Title: HSP90AB4P Putative heat shock protein HSP 90-beta 4 in Homo sapiens [Q58FF6] (entries 1 to 198 of 396)

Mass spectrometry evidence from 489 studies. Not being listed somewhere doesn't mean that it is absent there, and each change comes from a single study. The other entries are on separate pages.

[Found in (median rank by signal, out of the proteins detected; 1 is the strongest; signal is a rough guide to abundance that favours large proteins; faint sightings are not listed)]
KCNR cells; #49 of 8700 (1 study)
MAST109 cells; #53 of 8700 (1 study)
NCI-H660 cells; #79 of 9500 (1 study)
Flp-In T-REx 293 cells; #85 of 8300 (1 study)
SW1990 cells; #140 of 7000 (1 study)
OV81.2 cells; #160 of 7200 (1 study)
placenta; #110 of 2500 (1 study)
bone marrow mesenchymal progenitor cells; #130 of 3500 (1 study)
HMC3 cells; #260 of 8200 (1 study)
colon cancer cells; #240 of 6100 (1 study)
head and neck squamous cell carcinoma tumor; #300 of 9200 (1 study)
adrenal gland; #240 of 5600 (2 studies, 100 to 380)
parietal cortex; #220 of 3700 (1 study)
OE33 cells; #280 of 5500 (1 study)
colon goblet cells; #340 of 6800 (1 study)
occipital cortex; #260 of 3800 (1 study)
endometrium; #280 of 4000 (1 study)
cultured cancer cells; #420 of 8300 (1 study)
A375R cells; #360 of 5600 (1 study)
C-33 A cells; #180 of 1400 (1 study)
ovary; #300 of 3600 (2 studies, 260 to 330)
colon organoids; #430 of 7500 (1 study)
retina; #240 of 2100 (1 study)
OCI-AML2 cells; #350 of 4400 (1 study)
medulla oblongata; #280 of 2900 (1 study)
glioma stem cells; #510 of 8500 (2 studies, 450 to 570)
MIA PaCa-2 cells; #400 of 5200 (6 studies, 17 to 2100)
SiHa cells; #220 of 1400 (1 study)
olfactory mucosa; #340 of 3300 (1 study)
Ewing sarcoma cells; #500 of 7300 (1 study)
U-937 cells; #390 of 4400 (3 studies, 260 to 4000)
OCI-AML3 cells; #400 of 4300 (1 study)
transplanted colon organoids; #420 of 4700 (1 study)
temporal lobe; #400 of 3800 (1 study)
MNT-1 cells; #490 of 5800 (2 studies, 86 to 900)
bronchial epithelial cells; #390 of 3700 (1 study)
medulloblastoma; #580 of 7200 (1 study)
triple-negative breast cancer cells; #330 of 2300 (1 study)
JeKo-1 cells; #540 of 5500 (1 study)
Caki-1 cells; #350 of 2200 (1 study)
anus; #420 of 2600 (1 study)
lymphoma cell lines; #810 of 9100 (1 study)
DLD-1 cells; #730 of 6600 (5 studies, 570 to 2400)
hCMEC/D3 cells; #510 of 3200 (1 study)
adipose-derived stem cells; #510 of 3100 (1 study)
seminal vesicle; #390 of 1800 (1 study)
trophectoderm-like cells; #860 of 8600 (1 study)
A2780 cells; #800 of 7300 (3 studies, 490 to 2200)
circulating osteoprogenitor cells; #500 of 2900 (1 study)
A375 cells; #770 of 6100 (7 studies, 290 to 3400)
brain; #670 of 4500 (2 studies, 370 to 960)
Ramos cells; #750 of 5500 (2 studies, 740 to 760)
cerebellum; #640 of 3800 (2 studies, 470 to 800)
tonsil; #620 of 3600 (2 studies, 270 to 960)
Huh1 cells; #800 of 5900 (2 studies, 300 to 1300)
MCF10A cells; #920 of 7200 (3 studies, 320 to 1000)
thyroid; #510 of 2200 (1 study)
HL-60 cells; #810 of 5400 (3 studies, 630 to 2800)
aortic valve; #700 of 3800 (1 study)
Jurkat cells; #930 of 6500 (10 studies, middle half 410 to 1500)
Panc-1 cells; #980 of 7200 (4 studies, 66 to 1800)
testis; #520 of 2000 (1 study)
EA.hy926 cells; #1000 of 7900 (2 studies, 900 to 1200)
HAP1 cells; #980 of 7000 (7 studies, 64 to 3500)
MCF7 cells; #790 of 4400 (20 studies, middle half 510 to 2000)
SK-N-BE(2) cells (Homo sapiens with Human alphaherpesvirus 3); #900 of 5600 (1 study)
imBMEP-A cells; #720 of 3500 (1 study)
germinal vesicle oocytes; #950 of 6000 (1 study)
OV231 cells; #1100 of 7200 (1 study)
MO3.13 cells; #550 of 1800 (4 studies, 380 to 850)
HEK293T cells; #1000 of 6600 (18 studies, middle half 340 to 2200)
786-O cells; #560 of 1900 (2 studies, 220 to 910)
jejunal enteroids; #1100 of 6700 (1 study)
urinary bladder; #720 of 3100 (2 studies, 420 to 1000)
HEK293 cells; #1100 of 7000 (22 studies, middle half 650 to 2000)
left ventricle; #870 of 4300 (3 studies, 780 to 2000)
HCT116 cells; #960 of 5100 (12 studies, middle half 390 to 2500)
OECM-1 cells; #1100 of 6700 (1 study)
ovarian tumor; #1200 of 8100 (2 studies, 1100 to 1400)
hematopoietic stem cells; #800 of 3500 (1 study)
umbilical vein endothelial cells; #1000 of 5900 (3 studies, 55 to 3100)
alveolar type 2 epithelial cells; #700 of 2600 (1 study)
2-cell embryo; #1100 of 6100 (1 study)
LP-1 cells; #1300 of 8100 (1 study)
RPE1 cells; #940 of 4300 (2 studies, 590 to 1300)
bronchoalveolar lavage fluid; #610 of 1800 (1 study)
iPSC-derived neurons; #1200 of 6900 (5 studies, 440 to 3200)
OCI cells; #780 of 2900 (1 study)
A549 cells; #1000 of 5000 (14 studies, middle half 590 to 1200)
OPM-2 cells; #1300 of 8100 (1 study)
K562 cells; #1200 of 6900 (15 studies, middle half 390 to 3000)
A549-ACE2 cells (Homo sapiens with Severe acute respiratory syndrome-related coronavirus); #1100 of 5700 (1 study)
B-ALL cells; #650 of 1800 (1 study)
colorectal tumor; #1400 of 8000 (2 studies, 750 to 2000)
NT2-D1 cells; #1100 of 4800 (1 study)
SaOS-2 cells; #1100 of 5400 (2 studies, 1000 to 1300)
liver; #1100 of 4800 (10 studies, middle half 860 to 2100)
glioblastoma cells; #1300 of 7200 (3 studies, 670 to 5000)
liver metastasis; #1300 of 7000 (1 study)
U2OS cells; #1200 of 5500 (6 studies, 230 to 1900)
LNCaP cells; #1300 of 6300 (5 studies, 74 to 1800)
skeletal muscle organoids; #490 of 920 (1 study)
SK-N-BE(2) cells; #1200 of 5600 (1 study)
NT2 cells; #1300 of 6100 (2 studies, 670 to 1900)
tear fluid; #870 of 2700 (4 studies, 580 to 1400)
neural progenitor cells; #1400 of 7300 (3 studies, 1200 to 4600)
T-REx-293 cells; #1400 of 7100 (2 studies, 1300 to 1600)
MelJuSo cells; #1200 of 5000 (2 studies, 1200 to 1300)
T cells; #1100 of 4200 (4 studies, 470 to 1900)
placenta barrier model; #1500 of 7000 (1 study)
heart; #1000 of 3200 (2 studies, 540 to 1400)
frontal cortex; #1300 of 5300 (2 studies, 370 to 2200)
LPS141 cells; #1700 of 8200 (1 study)
KM12 cells; #1500 of 6700 (1 study)
HEK293 Flp-In cells; #1700 of 8400 (1 study)
JHOC-5 cells; #1600 of 6900 (2 studies, 710 to 2400)
GAMG cells; #1600 of 7000 (2 studies, 1300 to 1900)
HUVEC-CS cells; #1500 of 5900 (1 study)
dermal interstitial fluid; #710 of 1300 (1 study)
COR-L24 cells; #1900 of 8500 (1 study)
Huh7 cells; #1700 of 7300 (6 studies, 440 to 4500)
sperm; #1300 of 4000 (3 studies, 230 to 1400)
coronary artery endothelial cells; #1400 of 4800 (1 study)
MUTZ-3 cells; #1400 of 4200 (1 study)
HT-1080 cells; #1700 of 6200 (4 studies, 23 to 2600)
gingiva; #800 of 1400 (1 study)
motor cortex; #1200 of 3000 (1 study)
melanoma cells; #1900 of 7400 (1 study)
dentate gyrus; #1500 of 4900 (1 study)
tumor pericytes; #1600 of 5600 (1 study)
stem cell-derived cerebral organoids; #1600 of 5600 (1 study)
iPSC-derived podocytes; #1300 of 3400 (1 study)
Flp-In 293 cells; #1900 of 7700 (1 study)
SeAx cells; #1300 of 3500 (1 study)
semen; #940 of 1800 (1 study)
TT cells; #2000 of 8100 (1 study)
HepG2 cells; #1800 of 6400 (12 studies, middle half 1300 to 2300)
THP-1 macrophages; #1300 of 3200 (4 studies, 510 to 2800)
DU145 cells; #1800 of 6200 (2 studies, 1200 to 2400)
breast tumor; #1100 of 2200 (2 studies, 670 to 1500)
NCI-H2030 cells; #1800 of 6200 (1 study)
left ventricle myocardium; #1200 of 2800 (1 study)
NCH82 cells; #1200 of 2600 (1 study)
dermal lymphatic endothelial cells; #1600 of 4600 (1 study)
aortic endothelial cells; #1400 of 3700 (1 study)
KYSE-270 cells; #2100 of 8300 (1 study)
SH-SY5Y cells; #2100 of 7500 (7 studies, 64 to 4200)
ES-2 cells; #1700 of 4800 (1 study)
iPSC-derived astrocytes; #2000 of 6900 (2 studies, 1100 to 2900)
OVCAR-3 cells; #2200 of 8700 (2 studies, 480 to 4000)
SK-MEL-147 cells; #2200 of 8000 (1 study)
HSMM-C3 cells; #1600 of 4100 (1 study)
BEAS-2B cells; #1300 of 2600 (1 study)
iPSC-derived microglia; #2000 of 6700 (2 studies, 1500 to 2500)
22Rv1 cells; #1900 of 6000 (5 studies, 580 to 5000)
tumor-associated macrophages; #1700 of 4700 (2 studies, 1100 to 2200)
PC-3 cells; #2000 of 6400 (5 studies, 250 to 2200)
intermediate monocytes; #1600 of 4100 (1 study)
cortical organoids; #1400 of 3400 (3 studies, 620 to 2000)
cerebral organoids; #1800 of 5400 (3 studies, 590 to 2300)
JSQ-3 cells; #1400 of 3300 (1 study)
A549-ACE2 cells; #1900 of 5700 (1 study)
pancreatic cancer cell lines; #1500 of 3500 (1 study)
MM1 cells; #2100 of 6800 (3 studies, 1100 to 3000)
SW480 cells; #2300 of 8200 (4 studies, 1300 to 4300)
U-87 MG cells; #2300 of 7900 (2 studies)
monocyte-derived macrophages; #2000 of 5800 (4 studies, 360 to 2600)
soleus muscle; #1600 of 3600 (1 study)
PC-3 and PC-3M cells; #1400 of 2600 (1 study)
NCI-H1975 cells; #2400 of 7900 (1 study)
SU.86.86 cells; #2400 of 7900 (1 study)
H441 cells; #2000 of 5300 (2 studies, 820 to 3100)
midbrain organoids; #1300 of 2500 (1 study)
A673 cells; #2100 of 5900 (2 studies, 260 to 3900)
meninges; #1300 of 2400 (1 study)
CD8+ T cell clones; #1500 of 2800 (1 study)
MCF7-TR cells; #1500 of 3100 (1 study)
decidua; #1200 of 1900 (1 study)
T-ALL cells; #2400 of 7500 (1 study)
BLM cells; #2500 of 7700 (1 study)
MDA-MB-231 cells; #2000 of 5100 (9 studies, middle half 940 to 2200)
IGROV1 cells; #2000 of 5200 (1 study)
A431 cells; #2500 of 8000 (2 studies, 1500 to 3500)
SQ20B cells; #1600 of 3200 (1 study)
THP-1 cells; #2200 of 5900 (3 studies, 600 to 3000)
HK-2 cells (Homo sapiens with Severe acute respiratory syndrome coronavirus 2); #1900 of 4300 (1 study)
SK-N-SH cells (Homo sapiens with Severe acute respiratory syndrome coronavirus 2); #2000 of 4600 (1 study)
Hs 578T cells; #2200 of 5500 (1 study)
enteroids; #2400 of 6300 (1 study)
esophageal epithelium; #1500 of 2500 (1 study)
iPSC-derived midbrain progenitor cells; #2500 of 6700 (1 study)
GP2d cells; #2400 of 6200 (1 study)
HaCaT cells; #2900 of 8400 (3 studies, 1100 to 6200)
amniotic fluid cells; #1600 of 2700 (1 study)
NCI-H23 cells; #2300 of 5400 (2 studies, 850 to 3800)
LGG275 astrocytoma cells; #2300 of 5300 (1 study)
HMy2.C1R cells; #2800 of 7700 (1 study)
dental pulp stem cells; #2100 of 4400 (1 study)